**Caenorhabditis elegans CELE_F33D4.6 (AECM cysteine-cradle domain-containing protein)**

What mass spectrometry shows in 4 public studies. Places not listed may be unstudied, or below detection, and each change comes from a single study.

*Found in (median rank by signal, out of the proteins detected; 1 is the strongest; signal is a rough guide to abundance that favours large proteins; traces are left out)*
larva [rank 1700 of 3300 (1 study)]
young adult [rank 2300 of 5200 (2 studies, 2000 to 2700)]
whole animal [rank 2900 of 4300 (1 study)]

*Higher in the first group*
whole daf-2(e1370) mutant Caenorhabditis elegans larvae; L3 larvae (exiting dauer) vs dauer larvae: quantified only in L3 larva (n=3)

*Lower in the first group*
1-day-old adult Caenorhabditis elegans wild-type worms; cisplatin (300 ug/ml, 6 h) vs untreated: 2.3x (n=4)
1-day-old adult Caenorhabditis elegans sek-1 mutant worms; cisplatin (300 ug/ml, 6 h) vs untreated, in sek-1 mutants: 4.9x (n=4)